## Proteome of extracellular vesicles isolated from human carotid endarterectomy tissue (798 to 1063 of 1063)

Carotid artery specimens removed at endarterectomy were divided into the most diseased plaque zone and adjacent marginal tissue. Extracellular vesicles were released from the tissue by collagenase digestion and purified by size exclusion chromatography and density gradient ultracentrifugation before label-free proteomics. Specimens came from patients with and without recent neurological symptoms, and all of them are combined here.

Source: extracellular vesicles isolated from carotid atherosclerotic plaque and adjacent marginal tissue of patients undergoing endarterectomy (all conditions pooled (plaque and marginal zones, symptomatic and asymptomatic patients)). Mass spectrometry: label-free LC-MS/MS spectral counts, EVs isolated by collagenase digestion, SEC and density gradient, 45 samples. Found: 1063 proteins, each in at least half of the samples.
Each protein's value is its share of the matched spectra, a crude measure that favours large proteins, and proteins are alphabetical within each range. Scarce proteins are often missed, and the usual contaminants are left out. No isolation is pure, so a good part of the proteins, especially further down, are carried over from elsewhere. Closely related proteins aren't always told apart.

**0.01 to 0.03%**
ACTR1A – Alpha-centractin — known location: cytoplasm and cytoskeleton
ACTRT1 – Actin-related protein T1 — known location: cytoplasm and cytoskeleton
ADAM17 – Disintegrin and metalloproteinase domain-containing protein 17 — known location: cell membrane
AHCY – Adenosylhomocysteinase — known location: cytoplasm and melanosome
AKR1C3 – Aldo-keto reductase family 1 member C3 — known location: cytoplasm
ALDH2 – Aldehyde dehydrogenase, mitochondrial — known location: mitochondrion
ALOX5AP – Arachidonate 5-lipoxygenase-activating protein — known location: nucleus and endoplasmic reticulum
ANTXR2 – Anthrax toxin receptor 2 — known location: cell membrane and endoplasmic reticulum
AP2M1 – AP-2 complex subunit mu — known location: cell membrane and membrane
APOF – Apolipoprotein F — known location: secreted
APOL1 – Apolipoprotein L1 — known location: secreted
ARF4 – ADP-ribosylation factor 4 — known location: Golgi and membrane
ATP5ME – ATP synthase F(0) complex subunit e, mitochondrial — known location: mitochondrion
ATP5PF – ATP synthase peripheral stalk subunit F6, mitochondrial — known location: mitochondrion
ATP6AP2 – Renin receptor — known location: endoplasmic reticulum and lysosome
ATP9A – Probable phospholipid-transporting ATPase IIA — known location: early endosome membrane and recycling endosome membrane
BTN3A3 – Butyrophilin subfamily 3 member A3 — known location: cell membrane
C1QBP – Complement component 1 Q subcomponent-binding protein, mitochondrial — known location: mitochondrion and nucleus
C4A – Complement C4-A — known location: secreted and synapse
C4BPB – C4b-binding protein beta chain — known location: secreted
C5AR1 – C5a anaphylatoxin chemotactic receptor 1 — known location: cell membrane and cytoplasmic vesicle
CAMP – Cathelicidin antimicrobial peptide — known location: secreted and vesicle
CCT2 – T-complex protein 1 subunit beta — known location: cytoplasm
CCT3 – T-complex protein 1 subunit gamma — known location: cytoplasm
CCT5 – T-complex protein 1 subunit epsilon — known location: cytoplasm and cytoskeleton
CCT8 – T-complex protein 1 subunit theta — known location: cytoplasm and cytoskeleton
CD180 – CD180 antigen — known location: cell membrane
CD209 – CD209 antigen — known location: cell membrane and secreted
CD58 – Lymphocyte function-associated antigen 3 — known location: cell membrane
CDIPT – CDP-diacylglycerol--inositol 3-phosphatidyltransferase — known location: endoplasmic reticulum and cell membrane
CFHR5 – Complement factor H-related protein 5 — known location: secreted
CLEC3B – Tetranectin — known location: secreted
CMKLR1 – Chemerin-like receptor 1 — known location: cell membrane
CNN1 – Calponin-1
COL8A2 – Collagen alpha-2(VIII) chain — known location: secreted and extracellular space
COMT – Catechol O-methyltransferase — known location: cytoplasm and cell membrane
CORO1A – Coronin-1A — known location: cytoplasm and cytoskeleton
COX5A – Cytochrome c oxidase subunit 5A, mitochondrial — known location: mitochondrion
CPT1A – Carnitine O-palmitoyltransferase 1, liver isoform — known location: mitochondrion
CRIP2 – Cysteine-rich protein 2
CRP – C-reactive protein — known location: secreted
CRTAC1 – Cartilage acidic protein 1 — known location: secreted and extracellular space
CTSA – Lysosomal protective protein — known location: lysosome
CTSG – Cathepsin G — known location: cell membrane and cytoplasmic granule
CTSH – Pro-cathepsin H — known location: lysosome
CUTA – Protein CutA
CXCL12 – Stromal cell-derived factor 1 — known location: secreted
CYBB – NADPH oxidase 2 — known location: cell membrane
ECM2 – Extracellular matrix protein 2 — known location: secreted and extracellular space
EFR3A – Protein EFR3 homolog A — known location: cell membrane and cytoplasm
EGFR – Epidermal growth factor receptor — known location: cell membrane and endoplasmic reticulum
EIF4A1 – Eukaryotic initiation factor 4A-I — known location: cytoplasm and perinuclear region
EIF5A – Eukaryotic translation initiation factor 5A-1 — known location: cytoplasm and nucleus
ENO2 – Gamma-enolase — known location: cytoplasm and cell membrane
ERLEC1 – Endoplasmic reticulum lectin 1 — known location: endoplasmic reticulum
ERLIN1 – Erlin-1 — known location: endoplasmic reticulum
ESYT2 – Extended synaptotagmin-2 — known location: cell membrane and endoplasmic reticulum
FABP5 – Fatty acid-binding protein 5 — known location: cytoplasm and nucleus
FARP1 – FERM, ARHGEF and pleckstrin domain-containing protein 1 — known location: cell membrane and synapse
FKBP1A – Peptidyl-prolyl cis-trans isomerase FKBP1A — known location: cytoplasm and cytosol
FMOD – Fibromodulin — known location: secreted and extracellular space
GBA1 – Lysosomal acid glucosylceramidase — known location: lysosome
GNG10 – Guanine nucleotide-binding protein G(I)/G(S)/G(O) subunit gamma-10 — known location: cell membrane
GRB2 – Growth factor receptor-bound protein 2 — known location: nucleus and cytoplasm
GYPC – Glycophorin-C — known location: cell membrane
HEBP2 – Heme-binding protein 2 — known location: cytoplasm and mitochondrion
HLA-DPA1 – HLA class II histocompatibility antigen, DP alpha 1 chain — known location: cell membrane and endoplasmic reticulum
HSPA2 – Heat shock-related 70 kDa protein 2 — known location: cytoplasm and cytoskeleton
IDH1 – Isocitrate dehydrogenase [NADP] cytoplasmic — known location: cytoplasm and cytosol
IGHV3-74 – Immunoglobulin heavy variable 3-74 — known location: secreted and cell membrane
IGHV4-34 – Immunoglobulin heavy variable 4-34 — known location: secreted and cell membrane
IGHV6-1 – Immunoglobulin heavy variable 6-1 — known location: secreted and cell membrane
IL4I1 – L-amino-acid oxidase — known location: secreted and lysosome
ITFG1 – T-cell immunomodulatory protein — known location: secreted and membrane
KIRREL1 – Kin of IRRE-like protein 1 — known location: cell membrane
LEFTY2 – Left-right determination factor 2 — known location: secreted
LNPK – Endoplasmic reticulum junction formation protein lunapark — known location: endoplasmic reticulum
LTBP2 – Latent-transforming growth factor beta-binding protein 2 — known location: secreted and extracellular space
LY75 – Lymphocyte antigen 75 — known location: membrane
M6PR – Cation-dependent mannose-6-phosphate receptor — known location: lysosome
MAN1A1 – Mannosyl-oligosaccharide 1,2-alpha-mannosidase IA — known location: Golgi
MAP1LC3B2 – Microtubule-associated protein 1 light chain 3 beta 2 — known location: cytoplasmic vesicle and autophagosome membrane
MDH2 – Malate dehydrogenase, mitochondrial — known location: mitochondrion
MELTF – Melanotransferrin — known location: cell membrane
METRNL – Meteorin-like protein — known location: secreted
MIF – Macrophage migration inhibitory factor — known location: secreted and cytoplasm
MPP1 – 55 kDa erythrocyte membrane protein — known location: cell membrane and cell projection
MPZL1 – Myelin protein zero-like protein 1 — known location: membrane
MSR1 – Macrophage scavenger receptor types I and II — known location: membrane
MTDH – Protein LYRIC — known location: endoplasmic reticulum and nucleus
MYDGF – Myeloid-derived growth factor — known location: secreted and endoplasmic reticulum
NEGR1 – Neuronal growth regulator 1 — known location: cell membrane
NINJ1 – Ninjurin-1 — known location: cell membrane and synaptic cell membrane
NPC2 – NPC intracellular cholesterol transporter 2 — known location: secreted and endoplasmic reticulum
OXSR1 – Serine/threonine-protein kinase OSR1 — known location: cytoplasm
PANX1 – Pannexin-1 — known location: cell membrane and endoplasmic reticulum
PDLIM3 – PDZ and LIM domain protein 3 — known location: cytoplasm and myofibril
PDLIM5 – PDZ and LIM domain protein 5 — known location: postsynaptic density and presynapse
PLEC – Plectin — known location: cytoplasm and cytoskeleton
PLPP1 – Phospholipid phosphatase 1 — known location: cell membrane and apical cell membrane
PLXNA1 – Plexin-A1 — known location: cell membrane
PPIC – Peptidyl-prolyl cis-trans isomerase C — known location: cytoplasm
PPP2CB – Serine/threonine-protein phosphatase 2A catalytic subunit beta isoform — known location: cytoplasm and nucleus
PRG4 – Proteoglycan 4 — known location: secreted
PRKACA – cAMP-dependent protein kinase catalytic subunit alpha — known location: cytoplasm and cell membrane
PRNP – Major prion protein — known location: cell membrane and Golgi
PROCR – Endothelial protein C receptor — known location: membrane
PSMB2 – Proteasome subunit beta type-2 — known location: cytoplasm and nucleus
PSMB4 – Proteasome subunit beta type-4 — known location: cytoplasm and nucleus
PTGS1 – Prostaglandin G/H synthase 1 — known location: microsome membrane and endoplasmic reticulum
PTPRJ – Receptor-type tyrosine-protein phosphatase eta — known location: cell membrane and cell projection
PVR – Poliovirus receptor — known location: cell membrane and secreted
RAB18 – Ras-related protein Rab-18 — known location: endoplasmic reticulum and Golgi
RAB1B – Ras-related protein Rab-1B — known location: cytoplasm and membrane
RAB22A – Ras-related protein Rab-22A — known location: endosome membrane and cell membrane
RACK1 – Small ribosomal subunit protein RACK1 — known location: cell membrane and cytoplasm
RHOB – Rho-related GTP-binding protein RhoB — known location: late endosome membrane and cell membrane
RPL13 – Large ribosomal subunit protein eL13 — known location: cytoplasm
RPL14 – Large ribosomal subunit protein eL14 — known location: cytoplasm
RPL23 – Large ribosomal subunit protein uL14 — known location: cytoplasm
RPL23A – Large ribosomal subunit protein uL23 — known location: cytoplasm and nucleus
RPL3 – Large ribosomal subunit protein uL3 — known location: nucleus and nucleolus
RPL8 – Large ribosomal subunit protein uL2 — known location: cytoplasm
RPS13 – Small ribosomal subunit protein uS15 — known location: cytoplasm and nucleus
RPS16 – Small ribosomal subunit protein uS9 — known location: cytoplasm and nucleus
RPS20 – Small ribosomal subunit protein uS10 — known location: cytoplasm
RRAGC – Ras-related GTP-binding protein C — known location: cytoplasm and nucleus
RRAS2 – Ras-related protein R-Ras2 — known location: cell membrane and Golgi
S100A16 – Protein S100-A16 — known location: nucleus and nucleolus
SCPEP1 – Retinoid-inducible serine carboxypeptidase — known location: secreted
SDF4 – 45 kDa calcium-binding protein — known location: Golgi and cytoplasm
SDHB – Succinate dehydrogenase [ubiquinone] iron-sulfur subunit, mitochondrial — known location: mitochondrion
SEC61G – Protein transport protein Sec61 subunit gamma — known location: endoplasmic reticulum
SEL1L – Protein sel-1 homolog 1 — known location: endoplasmic reticulum
SERINC3 – Serine incorporator 3 — known location: cell membrane and Golgi
SERPINF2 – Alpha-2-antiplasmin — known location: secreted
SH3BGRL3 – SH3 domain-binding glutamic acid-rich-like protein 3 — known location: cytoplasm and cytosol
SLC17A5 – Sialin — known location: basolateral cell membrane and cytoplasmic vesicle
SLC22A3 – Solute carrier family 22 member 3 — known location: cell membrane and apical cell membrane
SLC25A1 – Tricarboxylate transport protein, mitochondrial — known location: mitochondrion
SLC25A5 – ADP/ATP translocase 2 — known location: mitochondrion and membrane
SLC2A5 – Solute carrier family 2, facilitated glucose transporter member 5 — known location: apical cell membrane and cell membrane
SLC30A1 – Proton-coupled zinc antiporter SLC30A1 — known location: cell membrane and basolateral cell membrane
SNTB1 – Beta-1-syntrophin — known location: cell membrane and sarcolemma
SNTB2 – Beta-2-syntrophin — known location: membrane and cytoplasmic vesicle
SNX9 – Sorting nexin-9 — known location: cytoplasmic vesicle membrane and cell membrane
SPCS2 – Signal peptidase complex subunit 2 — known location: endoplasmic reticulum
SPP1 – Osteopontin — known location: secreted
SSBP1 – Single-stranded DNA-binding protein, mitochondrial — known location: mitochondrion
STAB1 – Stabilin-1 — known location: membrane
STT3A – Dolichyl-diphosphooligosaccharide--protein glycosyltransferase subunit STT3A — known location: endoplasmic reticulum
STT3B – Dolichyl-diphosphooligosaccharide--protein glycosyltransferase subunit STT3B — known location: endoplasmic reticulum
STX2 – Syntaxin-2 — known location: membrane
TECR – Very-long-chain enoyl-CoA reductase — known location: endoplasmic reticulum
TFG – Protein TFG — known location: endoplasmic reticulum
TGFB1 – Transforming growth factor beta-1 proprotein — known location: secreted and extracellular space
TM9SF2 – Transmembrane 9 superfamily member 2 — known location: endosome membrane and Golgi
TM9SF4 – Transmembrane 9 superfamily member 4 — known location: membrane and Golgi
TMEM123 – Porimin — known location: membrane
TMEM30A – Cell cycle control protein 50A — known location: membrane and cell membrane
TNS2 – Tensin-2 — known location: cell junction and focal adhesion
TOLLIP – Toll-interacting protein — known location: cytoplasm and endosome
TPBG – Trophoblast glycoprotein — known location: cell membrane
TPP1 – Tripeptidyl-peptidase 1 — known location: lysosome and melanosome
TPT1 – Translationally-controlled tumor protein — known location: cytoplasm
TSG101 – Tumor susceptibility gene 101 protein — known location: cytoplasm and early endosome membrane
TTYH3 – Protein tweety homolog 3 — known location: cell membrane
TWF2 – Twinfilin-2 — known location: cytoplasm and cytoskeleton
TXN – Thioredoxin — known location: nucleus and cytoplasm
UQCRB – Cytochrome b-c1 complex subunit 7 — known location: mitochondrion
UQCRC1 – Cytochrome b-c1 complex subunit 1, mitochondrial — known location: mitochondrion
VCAM1 – Vascular cell adhesion protein 1 — known location: cell membrane and secreted
VPS4B – Vacuolar protein sorting-associated protein 4B — known location: late endosome membrane
ZYX – Zyxin — known location: cytoplasm and cytoskeleton

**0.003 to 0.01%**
A4GALT – Lactosylceramide 4-alpha-galactosyltransferase — known location: Golgi
ACO1 – Cytoplasmic aconitate hydratase — known location: cytoplasm and cytosol
APOC4 – Apolipoprotein C-IV — known location: secreted
ARF5 – ADP-ribosylation factor 5 — known location: Golgi and cytoplasm
ATP2A3 – Sarcoplasmic/endoplasmic reticulum calcium ATPase 3 — known location: nucleus and endoplasmic reticulum
ATP5F1C – ATP synthase F(1) complex subunit gamma, mitochondrial — known location: mitochondrion
ATP5MG – ATP synthase F(0) complex subunit g, mitochondrial — known location: mitochondrion
CD151 – CD151 antigen — known location: cell membrane
CD302 – CD302 antigen — known location: membrane and cell projection
CD46 – Membrane cofactor protein — known location: cytoplasmic vesicle and secretory vesicle
CFD – Complement factor D — known location: secreted
COL1A2 – Collagen alpha-2(I) chain — known location: secreted and extracellular space
COTL1 – Coactosin-like protein — known location: cytoplasm and cytoskeleton
CPQ – Carboxypeptidase Q — known location: endoplasmic reticulum and Golgi
CSNK2A1 – Casein kinase II subunit alpha — known location: nucleus
CSNK2B – Casein kinase II subunit beta — known location: nucleus
CST3 – Cystatin-C — known location: secreted
CTSF – Cathepsin F — known location: lysosome
CYB5A – Cytochrome b5 — known location: endoplasmic reticulum and microsome membrane
CYC1 – Cytochrome c1, heme protein, mitochondrial — known location: mitochondrion
DAD1 – Dolichyl-diphosphooligosaccharide--protein glycosyltransferase subunit DAD1 — known location: endoplasmic reticulum
ELMOD2 – ELMO domain-containing protein 2
ESAM – Endothelial cell-selective adhesion molecule — known location: cell junction and adherens junction
FBLN7 – Fibulin-7 — known location: secreted and extracellular space
FCGR3A – Low affinity immunoglobulin gamma Fc region receptor III-A — known location: cell membrane and secreted
FIS1 – Mitochondrial fission 1 protein — known location: mitochondrion and peroxisome
FUCA1 – Tissue alpha-L-fucosidase — known location: lysosome
GASK1B – Golgi-associated kinase 1B — known location: Golgi
GNG7 – Guanine nucleotide-binding protein G(I)/G(S)/G(O) subunit gamma-7 — known location: cell membrane
GOLM2 – Protein GOLM2 — known location: membrane
GPR107 – Protein GPR107 — known location: cell membrane and Golgi
GYG1 – Glycogenin-1 — known location: cytoplasm and nucleus
HEG1 – Protein HEG homolog 1 — known location: cell membrane and cell junction
HFE – Hereditary hemochromatosis protein — known location: cell membrane
HGS – Hepatocyte growth factor-regulated tyrosine kinase substrate — known location: cytoplasm and early endosome membrane
HSPD1 – 60 kDa heat shock protein, mitochondrial — known location: mitochondrion
IGFBP5 – Insulin-like growth factor-binding protein 5 — known location: secreted and cytoplasm
IGKV4-1 – Immunoglobulin kappa variable 4-1 — known location: secreted and cell membrane
KPNB1 – Importin subunit beta-1 — known location: cytoplasm and nucleus
LAMTOR3 – Ragulator complex protein LAMTOR3 — known location: late endosome membrane
LEMD2 – LEM domain-containing protein 2 — known location: nucleus and cytoplasm
LMNA – Prelamin-A/C — known location: nucleus and nucleoplasm
LRRC25 – Leucine-rich repeat-containing protein 25 — known location: membrane and cytoplasm
MAGT1 – Dolichyl-diphosphooligosaccharide--protein glycosyltransferase subunit MAGT1 — known location: cell membrane and endoplasmic reticulum
MATR3 – Matrin-3 — known location: nucleus
MOB1A – MOB kinase activator 1A
NAP1L4 – Nucleosome assembly protein 1-like 4 — known location: nucleus and cytoplasm
PAFAH1B2 – Platelet-activating factor acetylhydrolase IB subunit alpha2 — known location: cytoplasm
PALLD – Palladin — known location: cytoplasm and cytoskeleton
PITPNB – Phosphatidylinositol transfer protein beta isoform — known location: Golgi and endoplasmic reticulum
PLEKHO2 – Pleckstrin homology domain-containing family O member 2
PPL – Periplakin — known location: cell junction and desmosome
PSMB6 – Proteasome subunit beta type-6 — known location: cytoplasm and nucleus
PSMB7 – Proteasome subunit beta type-7 — known location: cytoplasm and nucleus
PSME2 – Proteasome activator complex subunit 2
PTGDS – Prostaglandin-H2 D-isomerase — known location: rough endoplasmic reticulum and nucleus
RAB12 – Ras-related protein Rab-12 — known location: recycling endosome membrane and lysosome
RDH11 – Retinol dehydrogenase 11 — known location: endoplasmic reticulum
RPL10A – Large ribosomal subunit protein uL1 — known location: cytoplasm
RPL12 – Large ribosomal subunit protein uL11 — known location: cytoplasm
RPL15 – Large ribosomal subunit protein eL15 — known location: cytoplasm
RPL9 – Large ribosomal subunit protein uL6 — known location: cytoplasm
RPS24 – Small ribosomal subunit protein eS24 — known location: cytoplasm and nucleus
RPS3 – Small ribosomal subunit protein uS3 — known location: cytoplasm and nucleus
SAR1A – Small COPII coat GTPase SAR1A — known location: endoplasmic reticulum and Golgi
SCAMP1 – Secretory carrier-associated membrane protein 1 — known location: Golgi and recycling endosome membrane
SCAMP4 – Secretory carrier-associated membrane protein 4 — known location: membrane
SCCPDH – Saccharopine dehydrogenase-like oxidoreductase
SCRN1 – Secernin-1 — known location: cytoplasm
SEC61A1 – Protein transport protein Sec61 subunit alpha isoform 1 — known location: endoplasmic reticulum
SEC61B – Protein transport protein Sec61 subunit beta — known location: endoplasmic reticulum
SELPLG – P-selectin glycoprotein ligand 1 — known location: membrane
SEPTIN8 – Septin-8 — known location: cytoplasm and cytoskeleton
SERPINA6 – Corticosteroid-binding globulin — known location: secreted
SERPINB1 – Leukocyte elastase inhibitor — known location: secreted and cytoplasm
SLC4A2 – Anion exchange protein 2 — known location: apical cell membrane and basolateral cell membrane
SLC9A6 – Sodium/hydrogen exchanger 6 — known location: endosome membrane and recycling endosome membrane
STAM2 – Signal transducing adapter molecule 2 — known location: cytoplasm and early endosome membrane
STIM1 – Stromal interaction molecule 1 — known location: cell membrane and endoplasmic reticulum
TIMP1 – Metalloproteinase inhibitor 1 — known location: secreted
TMEM47 – Transmembrane protein 47 — known location: membrane and cell junction
TMEM63A – Mechanosensitive cation channel TMEM63A — known location: lysosome and early endosome membrane
TMEM87A – Transmembrane protein 87A — known location: cell membrane and Golgi
TMT1A – Thiol S-methyltransferase TMT1A — known location: lipid droplet and endoplasmic reticulum
TSPAN14 – Tetraspanin-14 — known location: cell membrane
TTN – Titin — known location: cytoplasm and nucleus
TXNDC12 – Thioredoxin domain-containing protein 12 — known location: endoplasmic reticulum
UQCRC2 – Cytochrome b-c1 complex subunit 2, mitochondrial — known location: mitochondrion
USP14 – Ubiquitin carboxyl-terminal hydrolase 14 — known location: cytoplasm and cell membrane
VAMP8 – Vesicle-associated membrane protein 8 — known location: lysosome and early endosome membrane
VSIR – V-type immunoglobulin domain-containing suppressor of T-cell activation — known location: cell membrane
VTA1 – Vacuolar protein sorting-associated protein VTA1 homolog — known location: cytoplasm and endosome membrane